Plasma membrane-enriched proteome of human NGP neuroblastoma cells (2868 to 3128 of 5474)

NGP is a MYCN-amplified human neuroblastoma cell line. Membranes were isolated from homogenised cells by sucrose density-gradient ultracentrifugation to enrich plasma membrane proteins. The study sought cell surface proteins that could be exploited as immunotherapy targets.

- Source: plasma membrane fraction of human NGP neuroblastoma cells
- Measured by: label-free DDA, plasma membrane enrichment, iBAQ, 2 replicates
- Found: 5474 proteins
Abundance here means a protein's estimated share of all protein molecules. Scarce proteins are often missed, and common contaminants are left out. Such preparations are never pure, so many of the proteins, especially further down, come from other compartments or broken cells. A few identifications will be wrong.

gene,accession,description,abundance (ppm),annotated in
ICA1,Q05084,Islet cell autoantigen 1,17,cytoplasm and cytosol
SBDS,Q9Y3A5,Ribosome maturation protein SBDS,17,cytoplasm and nucleus
PLPP6,Q8IY26,Polyisoprenoid diphosphate/phosphate phosphohydrolase PLPP6,16,endoplasmic reticulum and nucleus
SLC23A2,Q9UGH3,Solute carrier family 23 member 2,16,cell membrane
PDZD11,Q5EBL8,PDZ domain-containing protein 11,16,secreted and cytoplasm
OCRL,Q01968,Inositol polyphosphate 5-phosphatase OCRL,16,cytoplasmic vesicle and phagosome membrane
SLC7A11,Q9UPY5,Cystine/glutamate transporter,16,cell membrane and cell projection
SMAD1,Q15797,Mothers against decapentaplegic homolog 1,16,cytoplasm and nucleus
NEDD4L,Q96PU5,E3 ubiquitin-protein ligase NEDD4-like,16,cytoplasm and Golgi
CCPG1,Q9ULG6,Cell cycle progression protein 1,16,cytoplasmic granule membrane
KIFBP,Q96EK5,KIF-binding protein,16,cytoplasm and cytoskeleton
PEX13,Q92968,Peroxisomal membrane protein PEX13,16,peroxisome
SKIC2,Q15477,Superkiller complex protein 2,16,nucleus and cytoplasm
TMUB2,Q71RG4,Transmembrane and ubiquitin-like domain-containing protein 2,16,membrane
UBA6,A0AVT1,Ubiquitin-like modifier-activating enzyme 6,16,
MLLT11,Q13015,Protein AF1q,16,nucleus and cytoplasm
MAP1S,Q66K74,Microtubule-associated protein 1S,16,nucleus and cytoplasm
ACAT1,P24752,"Acetyl-CoA acetyltransferase, mitochondrial",16,mitochondrion
NF1,P21359,Neurofibromin,16,nucleus and nucleolus
PGLS,O95336,6-phosphogluconolactonase,16,cytoplasm
AGAP3,Q96P47,"Arf-GAP with GTPase, ANK repeat and PH domain-containing protein 3",16,cytoplasm
RTN4RL2,Q86UN3,Reticulon-4 receptor-like 2,16,cell membrane and membrane raft
TRAPPC1,Q9Y5R8,Trafficking protein particle complex subunit 1,16,Golgi and endoplasmic reticulum
PRKAR2B,P31323,cAMP-dependent protein kinase type II-beta regulatory subunit,16,cytoplasm and cell membrane
IFRD1,O00458,Interferon-related developmental regulator 1,16,
MGAT5,Q09328,"Alpha-1,6-mannosylglycoprotein 6-beta-N-acetylglucosaminyltransferase A",16,Golgi and secreted
TIAL1,Q01085,Nucleolysin TIAR,16,nucleus and cytoplasm
PRPF3,O43395,U4/U6 small nuclear ribonucleoprotein Prp3,16,nucleus
SQLE,Q14534,Squalene monooxygenase,16,microsome membrane and endoplasmic reticulum
LANCL2,Q9NS86,LanC-like protein 2,16,nucleus and cytoplasm
HCFC1,P51610,Host cell factor 1,16,cytoplasm and nucleus
ACVR2A,P27037,Activin receptor type-2A,16,cell membrane
TBL1XR1,Q9BZK7,F-box-like/WD repeat-containing protein TBL1XR1,16,nucleus
PICK1,Q9NRD5,PRKCA-binding protein,16,cytoplasm and perinuclear region
METTL13,Q8N6R0,eEF1A lysine and N-terminal methyltransferase,16,cytoplasm and nucleus
PLRG1,O43660,Pleiotropic regulator 1,16,nucleus
TRIM2,Q9C040,Tripartite motif-containing protein 2,16,cytoplasm
MAN1A2,O60476,"Mannosyl-oligosaccharide 1,2-alpha-mannosidase IB",16,Golgi
SLC5A3,P53794,Sodium/myo-inositol cotransporter,16,apical cell membrane and basolateral cell membrane
FBXO7,Q9Y3I1,F-box only protein 7,16,cytoplasm and nucleus
ECSIT,Q9BQ95,"Evolutionarily conserved signaling intermediate in Toll pathway, mitochondrial",16,cytoplasm and nucleus
TPCN1,Q9ULQ1,Two pore channel protein 1,16,lysosome and endosome membrane
RABL6,Q3YEC7,Rab-like protein 6,16,cytoplasm and nucleus
PRCC,Q92733,Proline-rich protein PRCC,16,nucleus
PHYHIPL,Q96FC7,Phytanoyl-CoA hydroxylase-interacting protein-like,16,
KLC2,Q9H0B6,Kinesin light chain 2,16,cytoplasm and cytoskeleton
USP10,Q14694,Ubiquitin carboxyl-terminal hydrolase 10,16,cytoplasm and nucleus
RAD21,O60216,Double-strand-break repair protein rad21 homolog,16,nucleus and chromosome
MME,P08473,Neprilysin,16,cell membrane
GAPVD1,Q14C86,GTPase-activating protein and VPS9 domain-containing protein 1,16,membrane and endosome
COG1,Q8WTW3,Conserved oligomeric Golgi complex subunit 1,16,Golgi
MTHFD2,P13995,"Bifunctional methylenetetrahydrofolate dehydrogenase/cyclohydrolase, mitochondrial",16,mitochondrion
AKR7A2,O43488,Aflatoxin B1 aldehyde reductase member 2,16,mitochondrion and Golgi
WASHC2A,Q641Q2,WASH complex subunit 2A,16,early endosome membrane and cell membrane
DCUN1D1,Q96GG9,DCN1-like protein 1,16,nucleus and cytoplasm
SORCS1,Q8WY21,VPS10 domain-containing receptor SorCS1,16,membrane
GTF2F2,P13984,General transcription factor IIF subunit 2,16,nucleus
MRPL28,Q13084,Large ribosomal subunit protein bL28m,16,mitochondrion
LSM14B,Q9BX40,Protein LSM14 homolog B,16,cytoplasm and cytoplasmic ribonucleoprotein granule
NAT14,Q8WUY8,Probable N-acetyltransferase 14,16,membrane
MFSD14A,Q96MC6,Hippocampus abundant transcript 1 protein,16,membrane
GSPT2,Q8IYD1,Eukaryotic peptide chain release factor GTP-binding subunit ERF3B,16,cytoplasm
TAX1BP1,Q86VP1,Tax1-binding protein 1,16,cytoplasm and mitochondrion
MAP2,P11137,Microtubule-associated protein 2,16,cytoplasm and cytoskeleton
PRP4K,Q13523,Serine/threonine-protein kinase PRP4 homolog,16,nucleus and chromosome
TMEM68,Q96MH6,DGAT1/2-independent enzyme synthesizing storage lipids,16,endoplasmic reticulum
PIR,O00625,Pirin,16,nucleus and cytoplasm
UBE2J1,Q9Y385,Ubiquitin-conjugating enzyme E2 J1,16,endoplasmic reticulum
ATP11A,P98196,Phospholipid-transporting ATPase IH,15,cell membrane and early endosome
CFAP36,Q96G28,Cilia- and flagella-associated protein 36,15,nucleus and cytoplasm
CAMK2B,Q13554,Calcium/calmodulin-dependent protein kinase type II subunit beta,15,cytoplasm and cytoskeleton
MYCBP2,O75592,E3 ubiquitin-protein ligase MYCBP2,15,nucleus and cell projection
SP1,P08047,Transcription factor Sp1,15,nucleus and cytoplasm
DNAJB6,O75190,DnaJ homolog subfamily B member 6,15,cytoplasm and perinuclear region
COX7C,P15954,"Cytochrome c oxidase subunit 7C, mitochondrial",15,mitochondrion
STAT5B,P51692,Signal transducer and activator of transcription 5B,15,cytoplasm and nucleus
TP53RK,Q96S44,EKC/KEOPS complex subunit TP53RK,15,cytoplasm and nucleus
WBP11,Q9Y2W2,WW domain-binding protein 11,15,nucleus and cytoplasm
UBE2V1,Q13404,Ubiquitin-conjugating enzyme E2 variant 1,15,nucleus
AMOTL1,Q8IY63,Angiomotin-like protein 1,15,cell junction and tight junction
WDR73,Q6P4I2,Integrator complex assembly factor WDR73,15,cytoplasm and cytoskeleton
MORC2,Q9Y6X9,ATPase MORC2,15,nucleus and cytoplasm
DCTN3,O75935,Dynactin subunit 3,15,cytoplasm and cytoskeleton
KGD4,P82909,Alpha-ketoglutarate dehydrogenase component 4,15,mitochondrion
CDC23,Q9UJX2,Cell division cycle protein 23 homolog,15,
DCAF13,Q9NV06,DDB1- and CUL4-associated factor 13,15,nucleus and nucleolus
TWF1,Q12792,Twinfilin-1,15,cytoplasm and cytoskeleton
FUCA1,P04066,Tissue alpha-L-fucosidase,15,lysosome
LRP1,Q07954,Prolow-density lipoprotein receptor-related protein 1,15,cell membrane and membrane
EXOC2,Q96KP1,Exocyst complex component 2,15,midbody and midbody ring
ZNRD2,O60232,Protein ZNRD2,15,cytoplasm
RNASEH2A,O75792,Ribonuclease H2 subunit A,15,nucleus
FKBP5,Q13451,Peptidyl-prolyl cis-trans isomerase FKBP5,15,cytoplasm and nucleus
NLE1,Q9NVX2,Notchless protein homolog 1,15,nucleus and nucleolus
TIMM10,P62072,Mitochondrial import inner membrane translocase subunit Tim10,15,mitochondrion
PIGM,Q9H3S5,"GPI alpha-1,4-mannosyltransferase I, catalytic subunit",15,endoplasmic reticulum
SREK1,Q8WXA9,Splicing regulatory glutamine/lysine-rich protein 1,15,nucleus
SEC16A,O15027,Protein transport protein Sec16A,15,endoplasmic reticulum and Golgi
UBLCP1,Q8WVY7,Ubiquitin-like domain-containing CTD phosphatase 1,15,nucleus
AKAP1,Q92667,"A-kinase anchor protein 1, mitochondrial",15,mitochondrion
CZIB,Q9NWV4,CXXC motif containing zinc binding protein,15,
UGT8,Q16880,2-hydroxyacylsphingosine 1-beta-galactosyltransferase,15,membrane and endoplasmic reticulum
WASL,O00401,Actin nucleation-promoting factor WASL,15,cytoplasm and cytoskeleton
ATF6,P18850,Cyclic AMP-dependent transcription factor ATF-6 alpha,15,endoplasmic reticulum and Golgi
TMTC3,Q6ZXV5,Protein O-mannosyl-transferase TMTC3,15,membrane and endoplasmic reticulum
PDE12,Q6L8Q7,"2',5'-phosphodiesterase 12",15,mitochondrion
SRGAP3,O43295,SLIT-ROBO Rho GTPase-activating protein 3,15,
CDC40,O60508,Pre-mRNA-processing factor 17,15,nucleus
STX18,Q9P2W9,Syntaxin-18,15,endoplasmic reticulum and Golgi
NT5C3A,Q9H0P0,Cytosolic 5'-nucleotidase 3A,15,cytoplasm and endoplasmic reticulum
MRPS35,P82673,Small ribosomal subunit protein mS35,15,mitochondrion
NME3,Q13232,Nucleoside diphosphate kinase 3,15,mitochondrion and cytoplasm
LPCAT4,Q643R3,Lysophospholipid acyltransferase LPCAT4,15,endoplasmic reticulum
UBE2Q1,Q7Z7E8,Ubiquitin-conjugating enzyme E2 Q1,15,nucleus and cell projection
TMEM175,Q9BSA9,Endosomal/lysosomal proton channel TMEM175,15,endosome membrane and lysosome
DNMT1,P26358,DNA (cytosine-5)-methyltransferase 1,15,nucleus
PPIE,Q9UNP9,Peptidyl-prolyl cis-trans isomerase E,15,nucleus
RPRD1A,Q96P16,Regulation of nuclear pre-mRNA domain-containing protein 1A,15,nucleus
MTFR1L,Q9H019,Mitochondrial fission regulator 1-like,15,mitochondrion
ANKRD16,Q6P6B7,Ankyrin repeat domain-containing protein 16,15,cytoplasm and nucleus
MINPP1,Q9UNW1,Multiple inositol polyphosphate phosphatase 1,15,endoplasmic reticulum and secreted
RPS6KB2,Q9UBS0,Ribosomal protein S6 kinase beta-2,15,cytoplasm and nucleus
ABCB7,O75027,"Iron-sulfur clusters transporter ABCB7, mitochondrial",15,mitochondrion
MPDZ,O75970,Multiple PDZ domain protein,15,cell membrane and apical cell membrane
SLC19A3,Q9BZV2,Thiamine transporter 2,15,membrane
CERK,Q8TCT0,Ceramide kinase,15,cytoplasm and cell membrane
MAP4,P27816,Microtubule-associated protein 4,15,cytoplasm and cytoskeleton
USP46,P62068,Ubiquitin carboxyl-terminal hydrolase 46,15,cytoplasm
ARFIP1,P53367,Arfaptin-1,15,Golgi
GPN3,Q9UHW5,GPN-loop GTPase 3,15,
CADM2,Q8N3J6,Cell adhesion molecule 2,15,cell membrane and synapse
TFCP2,Q12800,Alpha-globin transcription factor CP2,15,nucleus
ISY1,Q9ULR0,Pre-mRNA-splicing factor ISY1 homolog,15,nucleus
MRPS14,O60783,Small ribosomal subunit protein uS14m,15,mitochondrion
NAGK,Q9UJ70,N-acetyl-D-glucosamine kinase,15,
NOL10,Q9BSC4,Nucleolar protein 10,15,nucleus and nucleolus
WASH3P/WASH2P/WASHC1,C4AMC7,Putative WAS protein family homolog 3,15,early endosome and early endosome membrane
TMEM121B,Q9BXQ6,Transmembrane protein 121B,15,
SLC15A4,Q8N697,Solute carrier family 15 member 4,15,lysosome and endosome membrane
LRRC40,Q9H9A6,Leucine-rich repeat-containing protein 40,15,
NUDT1,P36639,Oxidized purine nucleoside triphosphate hydrolase,15,cytoplasm and cytosol
KATNB1,Q9BVA0,Katanin p80 WD40 repeat-containing subunit B1,15,cytoplasm and cytoskeleton
CDK2,P24941,Cyclin-dependent kinase 2,15,cytoplasm and cytoskeleton
SLC35A3,Q9Y2D2,UDP-N-acetylglucosamine transporter,15,Golgi
FABP5,Q01469,Fatty acid-binding protein 5,15,cytoplasm and nucleus
PPP2R5D,Q14738,Serine/threonine-protein phosphatase 2A 56 kDa regulatory subunit delta isoform,15,cytoplasm and nucleus
CNOT7,Q9UIV1,CCR4-NOT transcription complex subunit 7,15,nucleus and cytoplasm
SEPTIN8,Q92599,Septin-8,15,cytoplasm and cytoskeleton
TM7SF3,Q9NS93,Transmembrane 7 superfamily member 3,15,cell membrane
CAPN2,P17655,Calpain-2 catalytic subunit,14,cytoplasm and cell membrane
CALCOCO1,Q9P1Z2,Calcium-binding and coiled-coil domain-containing protein 1,14,cytoplasm and nucleus
DAP3,P51398,Small ribosomal subunit protein mS29,14,mitochondrion
TGFBR1,P36897,TGF-beta receptor type-1,14,cell membrane and cell junction
SURF1,Q15526,Surfeit locus protein 1,14,mitochondrion
SCYL2,Q6P3W7,SCY1-like protein 2,14,cytoplasmic vesicle and clathrin-coated vesicle
LAPTM4A,Q15012,Lysosomal-associated transmembrane protein 4A,14,endomembrane system
SLC18B1,Q6NT16,MFS-type transporter SLC18B1,14,cytoplasmic vesicle and secretory vesicle membrane
HAX1,O00165,HCLS1-associated protein X-1,14,mitochondrion and endoplasmic reticulum
SLC46A1,Q96NT5,Proton-coupled folate transporter,14,cell membrane and apical cell membrane
ZC3HAV1,Q7Z2W4,Zinc finger CCCH-type antiviral protein 1,14,cytoplasm and nucleus
DDX54,Q8TDD1,ATP-dependent RNA helicase DDX54,14,nucleus and nucleolus
RAB32,Q13637,Ras-related protein Rab-32,14,mitochondrion and cytoplasmic vesicle
CMC2,Q9NRP2,COX assembly mitochondrial protein 2 homolog,14,mitochondrion
CUTC,Q9NTM9,Copper homeostasis protein cutC homolog,14,cytoplasm and nucleus
SFXN4,Q6P4A7,Sideroflexin-4,14,mitochondrion
DDX42,Q86XP3,ATP-dependent RNA helicase DDX42,14,cytoplasm and nucleus
STAT3,P40763,Signal transducer and activator of transcription 3,14,cytoplasm and nucleus
MACF1,Q9UPN3,"Microtubule-actin cross-linking factor 1, isoforms 1/2/3/4/5",14,cytoplasm and cytoskeleton
ATP7A,Q04656,Copper-transporting ATPase 1,14,Golgi and cell membrane
RNF121,Q9H920,E3 ubiquitin ligase RNF121,14,endoplasmic reticulum
UBL4A,P11441,Ubiquitin-like protein 4A,14,cytoplasm and cytosol
ITPK1,Q13572,Inositol-tetrakisphosphate 1-kinase,14,
RAD50,Q92878,DNA repair protein RAD50,14,nucleus and chromosome
ANKRD44,Q8N8A2,Serine/threonine-protein phosphatase 6 regulatory ankyrin repeat subunit B,14,
CSNK1G1,Q9HCP0,Casein kinase I isoform gamma-1,14,cytoplasm
MAPT,P10636,Microtubule-associated protein tau,14,cytoplasm and cytosol
DPAGT1,Q9H3H5,UDP-N-acetylglucosamine--dolichyl-phosphate N-acetylglucosaminephosphotransferase,14,endoplasmic reticulum
NOP9,Q86U38,Nucleolar protein 9,14,
JPH4,Q96JJ6,Junctophilin-4,14,cell membrane and endoplasmic reticulum
HCCS,P53701,Holocytochrome c-type synthase,14,mitochondrion and membrane
ALG9,Q9H6U8,"Alpha-1,2-mannosyltransferase ALG9",14,endoplasmic reticulum
ASIC1,P78348,Acid-sensing ion channel 1,14,cell membrane and postsynaptic cell membrane
PEX12,O00623,Peroxisome assembly protein 12,14,peroxisome
NDUFB7,P17568,NADH dehydrogenase [ubiquinone] 1 beta subcomplex subunit 7,14,mitochondrion
POLR1G,O15446,DNA-directed RNA polymerase I subunit RPA34,14,nucleus and nucleolus
COG2,Q14746,Conserved oligomeric Golgi complex subunit 2,14,Golgi
PTPRG,P23470,Receptor-type tyrosine-protein phosphatase gamma,14,membrane
CYP51A1,Q16850,Lanosterol 14-alpha demethylase,14,endoplasmic reticulum and microsome membrane
UNC119,Q13432,Protein unc-119 homolog A,14,cytoplasm and cytoskeleton
SCFD2,Q8WU76,Sec1 family domain-containing protein 2,14,
DAZ3/DAZ2/DAZ4/…,Q9NR90,Deleted in azoospermia protein 3,14,cytoplasm and nucleus
AP5B1,Q2VPB7,AP-5 complex subunit beta-1,14,
HBS1L,Q9Y450,HBS1-like protein,14,cytoplasm
GNPNAT1,Q96EK6,Glucosamine 6-phosphate N-acetyltransferase,14,Golgi and endosome membrane
PEX19,P40855,Peroxisomal biogenesis factor 19,14,cytoplasm and peroxisome
KEAP1,Q14145,Kelch-like ECH-associated protein 1,14,cytoplasm and nucleus
TIAM1,Q13009,Rho guanine nucleotide exchange factor TIAM1,14,cell junction and cell membrane
ABHD16A,O95870,Phosphatidylserine lipase ABHD16A,14,membrane
CEMIP2,Q9UHN6,Cell surface hyaluronidase CEMIP2,14,cell membrane
CSTF2T,Q9H0L4,Cleavage stimulation factor subunit 2 tau variant,14,nucleus
RABGGTB,P53611,Geranylgeranyl transferase type-2 subunit beta,14,
ASPSCR1,Q9BZE9,Tether containing UBX domain for GLUT4,14,endomembrane system and endoplasmic reticulum
MTCH1,Q9NZJ7,Mitochondrial carrier homolog 1,14,mitochondrion
HMG20A,Q9NP66,High mobility group protein 20A,14,nucleus
TMEM38B,Q9NVV0,Trimeric intracellular cation channel type B,14,endoplasmic reticulum
AAR2,Q9Y312,Protein AAR2 homolog,14,
MFSD8,Q8NHS3,Major facilitator superfamily domain-containing protein 8,14,endosome membrane and lysosome
MRPL16,Q9NX20,Large ribosomal subunit protein uL16m,14,mitochondrion
NBAS,A2RRP1,NBAS subunit of NRZ tethering complex,14,cytoplasm and endoplasmic reticulum
IMP4,Q96G21,U3 small nucleolar ribonucleoprotein protein IMP4,14,nucleus and nucleolus
WDR41,Q9HAD4,WD repeat-containing protein 41,14,cytoplasm
CNNM3,Q8NE01,Metal transporter CNNM3,14,cell membrane
MRE11,P49959,Double-strand break repair protein MRE11,14,nucleus and chromosome
COG7,P83436,Conserved oligomeric Golgi complex subunit 7,14,Golgi
RNF167,Q9H6Y7,E3 ubiquitin-protein ligase RNF167,14,lysosome and endosome membrane
TGOLN2,O43493,Trans-Golgi network integral membrane protein 2,14,cell membrane and Golgi
UTP3,Q9NQZ2,Something about silencing protein 10,14,nucleus and nucleolus
FKBP9,O95302,Peptidyl-prolyl cis-trans isomerase FKBP9,14,endoplasmic reticulum
RMDN2,Q96LZ7,Regulator of microtubule dynamics protein 2,14,membrane and cytoplasm
FAM114A2,Q9NRY5,Protein FAM114A2,14,
ACOX1,Q15067,Peroxisomal acyl-coenzyme A oxidase 1,14,peroxisome
CRTAP,O75718,Cartilage-associated protein,14,secreted and extracellular space
HIP1,O00291,Huntingtin-interacting protein 1,14,cytoplasm and nucleus
MLH1,P40692,DNA mismatch repair protein Mlh1,14,nucleus and chromosome
KPNA1,P52294,Importin subunit alpha-5,14,cytoplasm and nucleus
ZWILCH,Q9H900,Protein zwilch homolog,14,chromosome and centromere
WDR37,Q9Y2I8,WD repeat-containing protein 37,14,cytoplasm and nucleus
SNF8,Q96H20,Vacuolar-sorting protein SNF8,14,cytoplasm and endosome membrane
TEX264,Q9Y6I9,Testis-expressed protein 264,14,endoplasmic reticulum and cytoplasmic vesicle
SRRT,Q9BXP5,Serrate RNA effector molecule homolog,14,nucleus and nucleoplasm
EBF3,Q9H4W6,Transcription factor COE3,14,nucleus
WDR74,Q6RFH5,WD repeat-containing protein 74,13,nucleus and nucleolus
TBC1D24,Q9ULP9,TBC1 domain family member 24,13,cell membrane and cytoplasm
RMND1,Q9NWS8,Required for meiotic nuclear division protein 1 homolog,13,mitochondrion
CNTNAP2,Q9UHC6,Contactin-associated protein-like 2,13,membrane and cell projection
DDX31,Q9H8H2,ATP-dependent DNA helicase DDX31,13,nucleus and nucleolus
KNTC1,P50748,Kinetochore-associated protein 1,13,cytoplasm and nucleus
NECAP2,Q9NVZ3,Adaptin ear-binding coat-associated protein 2,13,cytoplasmic vesicle and clathrin-coated vesicle membrane
ARFGAP1,Q8N6T3,ADP-ribosylation factor GTPase-activating protein 1,13,cytoplasm and Golgi
PRKAB1,Q9Y478,5'-AMP-activated protein kinase subunit beta-1,13,
DOHH,Q9BU89,Deoxyhypusine hydroxylase,13,
NEK9,Q8TD19,Serine/threonine-protein kinase Nek9,13,cytoplasm and nucleus
DNAAF10,Q96MX6,Dynein axonemal assembly factor 10,13,dynein axonemal particle
NCBP2,P52298,Nuclear cap-binding protein subunit 2,13,nucleus and cytoplasm
AGO2,Q9UKV8,Protein argonaute-2,13,cytoplasm and p-body
ROCK2,O75116,Rho-associated protein kinase 2,13,cytoplasm and cell membrane
SLC35E2B/SLC35E2A,P0CK96,Solute carrier family 35 member E2B,13,membrane
POLR3H,Q9Y535,DNA-directed RNA polymerase III subunit RPC8,13,nucleus
PNKD,Q8N490,Probable thioesterase PNKD,13,cell membrane and mitochondrion
SMAD2,Q15796,Mothers against decapentaplegic homolog 2,13,cytoplasm and nucleus
PPP1R9B,Q96SB3,Neurabin-2,13,cytoplasm and cytoskeleton
TNPO2,O14787,Transportin-2,13,cytoplasm and nucleus
C17orf75,Q9HAS0,Protein Njmu-R1,13,Golgi and cytoplasmic vesicle
PPP1R12A,O14974,Protein phosphatase 1 regulatory subunit 12A,13,cytoplasm and cytoskeleton
ADGRG1,Q9Y653,Adhesion G-protein coupled receptor G1,13,cell membrane and secreted
DDX50,Q9BQ39,ATP-dependent RNA helicase DDX50,13,nucleus and nucleolus
PCDHB2,Q9Y5E7,Protocadherin beta-2,13,cell membrane
CCNK,O75909,Cyclin-K,13,nucleus
JMY,Q8N9B5,Junction-mediating and -regulatory protein,13,nucleus and cytoplasmic vesicle
MFSD11,O43934,UNC93-like protein MFSD11,13,membrane
PDLIM4,P50479,PDZ and LIM domain protein 4,13,cytoplasm and cytoskeleton